## PUDP Pseudouridine-5'-phosphatase, Homo sapiens (entries 1 to 247 of 495)

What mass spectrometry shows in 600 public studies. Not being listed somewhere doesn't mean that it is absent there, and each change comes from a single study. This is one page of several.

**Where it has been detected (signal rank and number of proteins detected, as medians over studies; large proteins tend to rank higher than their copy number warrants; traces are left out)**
hepatic progenitor cells | no. 400 of 3400 (1 study)
intestinal epithelial cell monolayers | no. 520 of 5500 (1 study)
hepatocyte-like cells | no. 490 of 3300 (1 study)
neurons | no. 860 of 5800 (1 study)
double-positive cells | no. 870 of 5800 (1 study)
jejunal enteroids | no. 1200 of 6700 (1 study)
telencephalic organoids | no. 1100 of 5900 (1 study)
HMy2.C1R cells | no. 1300 of 7700 (1 study)
jejunal mucosa | no. 1300 of 6400 (1 study)
jejunal enterocytes | no. 1300 of 6200 (1 study)
type 2 skeletal muscle fibers | no. 710 of 1900 (1 study)
teratoma | no. 980 of 3400 (1 study)
neural progenitor cells | no. 1500 of 7300 (3 studies, 900 to 2300)
anterior lens capsule | no. 1300 of 5500 (1 study)
pancreatic stroma | no. 1300 of 5300 (1 study)
colon mucosa | no. 1000 of 3300 (3 studies, 980 to 2900)
enteroids | no. 1400 of 6300 (1 study)
microglia | no. 1600 of 7200 (1 study)
VL-17A cells | no. 1500 of 6100 (1 study)
left atrium | no. 1400 of 5300 (1 study)
memory T cells | no. 1500 of 5500 (1 study)
type 1 skeletal muscle fibers | no. 880 of 1900 (1 study)
tear fluid | no. 1100 of 3000 (5 studies, 880 to 1100)
iPSC-derived dopaminergic neurons | no. 1900 of 8800 (1 study)
skeletal muscle | no. 1000 of 2600 (12 studies, middle half 920 to 1300)
heart left ventricle | no. 1700 of 6800 (2 studies, 1300 to 2100)
lentoid bodies | no. 1900 of 8700 (1 study)
stem cell-derived cardiomyocyte aggregates | no. 1300 of 4000 (1 study)
T2 cells | no. 1400 of 4700 (1 study)
retinal pigment epithelium | no. 1800 of 7100 (1 study)
right ventricle myocardium | no. 1100 of 2600 (1 study)
iPSC-derived cardiomyocyte differentiation culture | no. 1400 of 4400 (1 study)
embryonic stem cells | no. 2100 of 9000 (3 studies, 1200 to 2900)
soleus muscle | no. 1500 of 4700 (2 studies, 1400 to 1500)
SU-DIPGXIII cells | no. 1100 of 2600 (1 study)
left ventricle myocardium | no. 1200 of 2700 (1 study)
brain organoids (Homo sapiens with Oropouche virus) | no. 1700 of 5200 (1 study)
right atrium | no. 1700 of 5200 (2 studies, 1600 to 1800)
lung endothelial cells | no. 2100 of 8500 (1 study)
cardiac organoids | no. 1500 of 3900 (1 study)
MFM223 and MDA-MB-231 cells | no. 2000 of 6900 (1 study)
cholangiocytes | no. 2100 of 7500 (1 study)
skeletal muscle fibers | no. 1200 of 2300 (2 studies, 880 to 1500)
choroid plexus organoids | no. 1900 of 6300 (1 study)
cultured breast cell line | no. 2000 of 6900 (1 study)
naive T cells | no. 1800 of 5400 (1 study)
mammary xenograft tumor (Homo sapiens with Mus musculus) | no. 2300 of 8100 (1 study)
kidney endothelial cells | no. 2300 of 8500 (1 study)
left ventricle | no. 1800 of 5000 (5 studies, 1100 to 3700)
iPSC-derived retinal pigment epithelium | no. 2200 of 7600 (1 study)
pancreatic duct-like organoids | no. 1700 of 4200 (1 study)
cardiac microtissue | no. 1500 of 3300 (1 study)
T cells | no. 1700 of 4200 (2 studies, 1600 to 1800)
SEM cells | no. 2400 of 8100 (1 study)
substantia nigra | no. 1900 of 5200 (1 study)
A431 cells | no. 2100 of 6200 (2 studies, 1700 to 2500)
interventricular septum | no. 2000 of 5400 (1 study)
liver endothelial cells | no. 2400 of 8400 (1 study)
iPSC-derived cardiomyocytes | no. 2100 of 6000 (7 studies, 900 to 4400)
induced neurons | no. 2200 of 6700 (4 studies, 290 to 5400)
H460 cells | no. 2200 of 6500 (1 study)
myocardium | no. 2100 of 6000 (1 study)
CD8+ T cells | no. 1500 of 2900 (1 study)
bronchoalveolar lavage fluid | no. 1200 of 2000 (3 studies, 540 to 3200)
blood outgrowth endothelial cells | no. 2500 of 8300 (1 study)
iPSC-derived neurons | no. 2500 of 8100 (3 studies, 2000 to 4700)
MCF7 and T47D cells | no. 2400 of 7400 (1 study)
exocrine pancreas parenchyma | no. 2200 of 5900 (1 study)
A549 cells (Homo sapiens with Influenza A virus) | no. 2400 of 7100 (4 studies, 2000 to 5600)
organotypic epidermis | no. 2300 of 6700 (1 study)
SK-OV-3 cells | no. 1400 of 2300 (2 studies, 960 to 1800)
RPE1 cells | no. 1800 of 3800 (2 studies, 1200 to 2300)
Purkinje cells | no. 1700 of 3400 (1 study)
endothelial colony forming cells | no. 2600 of 8300 (1 study)
BT-474 cells | no. 2200 of 5800 (4 studies, 1200 to 3200)
brain endothelial cells | no. 2700 of 8500 (1 study)
kidney | no. 2200 of 5400 (2 studies, 1900 to 2400)
SKOV3-IP1 cells | no. 2300 of 6300 (1 study)
placenta barrier model | no. 2500 of 7000 (1 study)
MM.1S cells | no. 2200 of 5400 (7 studies, 1800 to 2600)
intestinal organoid monolayers (Homo sapiens with microbial community) | no. 2400 of 6300 (1 study)
patient-derived tumoroids | no. 2400 of 6600 (1 study)
BLM cells | no. 2600 of 7700 (1 study)
low-grade serous ovarian carcinoma cell lines | no. 2200 of 5500 (1 study)
ovarian tumor | no. 2600 of 7300 (3 studies, 2500 to 3800)
pancreatic cancer cell lines | no. 1800 of 3500 (1 study)
skin organoid epidermis | no. 2500 of 7100 (1 study)
sperm | no. 2100 of 5000 (3 studies, 1600 to 2900)
monocyte-derived macrophages | no. 2300 of 5800 (5 studies, 2100 to 4500)
iPSC-derived macrophages | no. 2200 of 5300 (3 studies, 1900 to 3100)
aortic smooth muscle cells | no. 2200 of 5300 (1 study)
trophoblast stem cells | no. 2200 of 5200 (2 studies, 2200 to 2300)
RCC4 cells | no. 2500 of 6300 (1 study)
HEL cells | no. 2300 of 5500 (1 study)
cardiac endothelial cells | no. 2800 of 8400 (1 study)
lymphoma cell lines | no. 2900 of 9100 (1 study)
colorectal cancer organoids | no. 2500 of 6300 (2 studies, 2000 to 2900)
white matter | no. 2600 of 6900 (1 study)
colon submucosa/wall | no. 1700 of 3000 (1 study)
NCI-H1975 cells | no. 2800 of 7900 (1 study)
SET-2 cells | no. 2400 of 5900 (1 study)
conventional CD4+ T cells | no. 1700 of 3000 (1 study)
MDA-MB-231-LM2 cells | no. 2400 of 5600 (1 study)
prostate cancer organoids | no. 2700 of 7100 (1 study)
heart | no. 2100 of 4200 (3 studies, 1200 to 3000)
gingival fibroblasts (Homo sapiens with Human alphaherpesvirus 1) | no. 2300 of 5200 (1 study)
hepatocytes | no. 2100 of 4300 (2 studies, 1600 to 2600)
bone marrow plasma cells | no. 2500 of 5900 (1 study)
BE(2)-C cells | no. 2800 of 7400 (1 study)
brainstem | no. 2100 of 4000 (1 study)
colon organoids | no. 2300 of 4800 (2 studies, 920 to 3600)
liver metastasis | no. 2700 of 7000 (1 study)
cerebral organoids | no. 2700 of 6800 (5 studies, 1700 to 2800)
IGROV1 cells | no. 2400 of 5200 (1 study)
iPSC-derived microglia | no. 2300 of 4800 (4 studies, 1100 to 3100)
olfactory bulb | no. 1700 of 2700 (1 study)
monocytes | no. 1800 of 3000 (1 study)
Ramos cells | no. 2700 of 6600 (3 studies, 1900 to 2700)
tumor interstitial fluid | no. 1600 of 2200 (1 study)
Caco-2 cells | no. 2400 of 5200 (5 studies, 970 to 3300)
Calu-3 cells (Homo sapiens with Severe acute respiratory syndrome coronavirus 2) | no. 2900 of 7400 (3 studies, 2100 to 4000)
regulatory T cells | no. 1900 of 3100 (1 study)
neural stem cells | no. 3100 of 8400 (2 studies, 1700 to 4400)
cortical organoids | no. 1900 of 3400 (1 study)
urinary bladder | no. 2300 of 4600 (1 study)
iPS cells | no. 2200 of 4300 (3 studies, 1800 to 3600)
keratinocytes | no. 2200 of 4100 (4 studies, 2000 to 2500)
neutrophils | no. 2400 of 5000 (1 study)
iPSC-derived myoblasts | no. 2600 of 5700 (1 study)
HepaRG cells | no. 1700 of 2400 (1 study)
synovial fibroblasts | no. 2600 of 6000 (1 study)
colorectal adenoma | no. 2500 of 5200 (2 studies, 2400 to 2500)
tonsil | no. 2400 of 5000 (1 study)
A549 cells | no. 2700 of 6300 (22 studies, middle half 2300 to 3500)
K562 cells | no. 2800 of 6500 (18 studies, middle half 2300 to 3500)
vertebra | no. 2600 of 5700 (1 study)
medulloblastoma | no. 2900 of 7200 (1 study)
dorsolateral prefrontal cortex | no. 1800 of 2800 (1 study)
SK-BR-3 cells | no. 2600 of 5700 (2 studies, 2200 to 2900)
H441 cells | no. 3000 of 7700 (2 studies, 2300 to 3800)
iPSC-derived midbrain dopaminergic neurons | no. 2800 of 6800 (2 studies, 2400 to 3300)
HUVEC | no. 2800 of 6500 (5 studies, 1900 to 3300)
myotubes | no. 2400 of 4800 (1 study)
H1299 cells | no. 3000 of 7300 (3 studies, 1600 to 3700)
honeycomb cyst airway | no. 2100 of 3500 (1 study)
EA.hy926 cells | no. 3100 of 7900 (2 studies, 1800 to 4400)
MEL202 R625G-DEG cells | no. 3100 of 7900 (1 study)
Huh7 cells | no. 3000 of 7400 (9 studies, middle half 1800 to 3800)
H9 embryonic stem cells | no. 2400 of 4600 (1 study)
breast | no. 3100 of 7300 (1 study)
LUHMES cells | no. 2500 of 4700 (2 studies, 2100 to 2900)
SK-MEL-147 cells | no. 3200 of 8000 (1 study)
germinal vesicle oocytes | no. 2800 of 6000 (1 study)
DAOY cells | no. 3000 of 7000 (1 study)
HEK293 cells | no. 3100 of 7100 (19 studies, middle half 2100 to 4000)
pelvis | no. 2700 of 5400 (1 study)
ovary | no. 2200 of 3600 (2 studies, 1100 to 3300)
Panc 10.05 cells | no. 2700 of 5500 (1 study)
kidney tubulointerstitium | no. 3000 of 6800 (1 study)
1321N1 cells | no. 3800 of 11000 (1 study)
SD-1 cells | no. 2800 of 5700 (1 study)
T47D cells | no. 2800 of 5700 (4 studies, 1400 to 4100)
PANC-1 cells | no. 3200 of 7500 (4 studies, 2800 to 4100)
bronchial epithelial cells (Homo sapiens with Severe acute respiratory syndrome coronavirus 2) | no. 2700 of 5400 (1 study)
pancreatic stellate cells | no. 2400 of 4200 (1 study)
pancreas | no. 3000 of 6300 (2 studies, 2700 to 3300)
ABC-1 cells | no. 2200 of 3300 (1 study)
frontal cortex | no. 2300 of 3700 (3 studies, 1400 to 3300)
A2780 cells | no. 3200 of 7300 (3 studies, 1700 to 4200)
bronchial epithelial cells (Homo sapiens with Severe acute respiratory syndrome-related coronavirus) | no. 2800 of 5400 (1 study)
MIA PaCa-2 cells | no. 2900 of 6100 (7 studies, 2800 to 3100)
ovarian clear cell carcinoma cells | no. 2900 of 6100 (1 study)
A549 cells (Homo sapiens with Influenza B virus) | no. 2700 of 5300 (1 study)
cerebral cortex | no. 2900 of 6200 (2 studies, 2900 to 3000)
dental pulp stem cells | no. 2500 of 4400 (1 study)
hTERT RPE-1 cells | no. 3300 of 7800 (2 studies, 3300 to 3400)
lung | no. 3200 of 7300 (4 studies, 2300 to 5100)
Expi293F cells | no. 2200 of 3400 (1 study)
colorectal tumor | no. 2900 of 6100 (3 studies, 1200 to 3800)
HFFF-TERT fibroblasts (Homo sapiens with Human betaherpesvirus 5) | no. 3300 of 7800 (1 study)
SUM159PT cells | no. 2800 of 5600 (4 studies, 2100 to 4200)
AsPC-1 cells | no. 2800 of 5300 (2 studies, 2700 to 2900)
colon cancer cells | no. 3000 of 6100 (1 study)
thyroid gland | no. 2400 of 4000 (1 study)
cerebellum | no. 2300 of 3500 (2 studies, 2000 to 2500)
brown adipocytes | no. 2100 of 3100 (1 study)
foreskin fibroblasts | no. 3600 of 9000 (1 study)
MDA-MB-231 cells | no. 3000 of 6300 (14 studies, middle half 2500 to 3800)
Calu-3 cells | no. 3300 of 7400 (2 studies, 2200 to 4400)
UM-UC-3 cells | no. 2800 of 5200 (1 study)
exocrine pancreas | no. 2900 of 5800 (2 studies, 2800 to 3000)
stem cell-derived islets | no. 2600 of 4700 (1 study)
hippocampus | no. 2500 of 4100 (2 studies, 2200 to 2800)
SK-MEL-2 cells | no. 3100 of 6600 (1 study)
NB4 cells | no. 2700 of 4900 (2 studies, 2200 to 3200)
skull | no. 2800 of 5100 (1 study)
LP-1 cells | no. 3500 of 8100 (1 study)
iPSC-derived neuronal cells | no. 3400 of 7600 (1 study)
HepG2 cells | no. 3400 of 7700 (13 studies, middle half 3000 to 4000)
blood platelets | no. 2500 of 4100 (1 study)
Caco-2 cells (Homo sapiens with Severe acute respiratory syndrome coronavirus 2) | no. 2800 of 5100 (4 studies, 1900 to 3400)
CD4+CCR6+ T cells | no. 2700 of 5000 (1 study)
Jurkat cells | no. 3300 of 7100 (10 studies, middle half 2800 to 3600)
Mast97 cells | no. 3700 of 8700 (1 study)
articular chondrocytes | no. 3300 of 7200 (1 study)
dermal fibroblasts | no. 3000 of 5700 (5 studies, 1800 to 4200)
MAST109 cells | no. 3700 of 8700 (1 study)
bone marrow mesenchymal progenitor cells | no. 2300 of 3500 (1 study)
kidney cortex | no. 3100 of 6200 (1 study)
A549 cells (Homo sapiens with Severe acute respiratory syndrome coronavirus 2) | no. 3100 of 6000 (2 studies, 3000 to 3100)
bronchial epithelial cells | no. 2900 of 5500 (1 study)
SK-N-BE(2) cells | no. 3300 of 6800 (2 studies, 2600 to 4000)
induced regulatory T cells | no. 2300 of 3500 (1 study)
stem cell-derived cerebral organoids | no. 3000 of 5600 (1 study)
kidney organoids | no. 2500 of 3800 (2 studies, 2400 to 2600)
MCF10A cells | no. 3400 of 7300 (4 studies, 1900 to 4200)
brain microvascular endothelial cells | no. 2900 of 5300 (3 studies, 2700 to 4600)
colon | no. 2700 of 4600 (4 studies, 2400 to 3200)
293T cells (Homo sapiens with Severe acute respiratory syndrome coronavirus 2) | no. 3500 of 7600 (1 study)
nasal epithelium ALI culture | no. 2600 of 4300 (1 study)
liver | no. 2800 of 4900 (8 studies, middle half 2400 to 3200)
THP-1 cells | no. 3100 of 6000 (7 studies, 2400 to 4500)
293T cells | no. 3500 of 7600 (1 study)
blood | no. 2300 of 3400 (1 study)
THP-1 macrophages | no. 2800 of 4900 (5 studies, 2100 to 4400)
MDA-MB-468 cells | no. 3200 of 6200 (4 studies, 1700 to 5000)
A1847 cells | no. 2700 of 4400 (1 study)
iPSC-derived podocytes | no. 2400 of 3400 (1 study)
GSC456 glioblastoma stem cells | no. 3400 of 7000 (1 study)
Capan-2 cells | no. 2800 of 4900 (1 study)
JeKo-1 cells | no. 3000 of 5500 (1 study)
HT-1080 cells | no. 2800 of 4600 (4 studies, 2000 to 4700)
activated CD4+ T cells | no. 2400 of 3400 (1 study)
mammary epithelial and breast cancer cell lines | no. 2700 of 4300 (1 study)
HCT116 cells | no. 3300 of 6500 (16 studies, middle half 2700 to 3800)
nasal epithelium ALI culture (Homo sapiens with Severe acute respiratory syndrome coronavirus 2) | no. 2700 of 4300 (1 study)
MV4-11 cells | no. 3400 of 6700 (4 studies, 2500 to 4200)
cardiac fibroblasts | no. 2600 of 3900 (1 study)
monocyte-derived mature dendritic cells (Homo sapiens with Human alphaherpesvirus 2) | no. 2600 of 3900 (1 study)
aortic endothelial cells | no. 3800 of 8600 (1 study)
granulosa cells | no. 3100 of 5700 (1 study)
GAMG cells | no. 3500 of 7000 (2 studies, 3200 to 3700)
SH-SY5Y cells | no. 3800 of 8400 (9 studies, middle half 3700 to 5000)
colon goblet cells | no. 3400 of 6800 (1 study)
lung tumor | no. 3100 of 5700 (4 studies, 2200 to 4500)
AMO-1 cells | no. 3000 of 5300 (1 study)
AML cells | no. 3400 of 6600 (1 study)